**THaumatiN family (thn-1) in Caenorhabditis elegans**

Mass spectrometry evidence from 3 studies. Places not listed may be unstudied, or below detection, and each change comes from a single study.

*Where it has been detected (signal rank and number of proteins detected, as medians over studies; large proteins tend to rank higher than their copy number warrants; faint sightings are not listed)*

intestine	#920 of 1800 (1 study)
young adult	#2200 of 4900 (1 study)

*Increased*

ncl-1 RNAi vs control RNAi at adult day 2 — whole adult Caenorhabditis elegans worms fed E. coli HT115 — quantified only in ncl-1 day 2 (n=5)
adult day 12 vs adult day 2, both control RNAi — whole adult Caenorhabditis elegans worms fed E. coli HT115 — quantified only in control day 12 (n=5)

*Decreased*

tif-1A RNAi vs control RNAi at adult day 12 — whole adult Caenorhabditis elegans worms fed E. coli HT115 — 2.4× (n=5)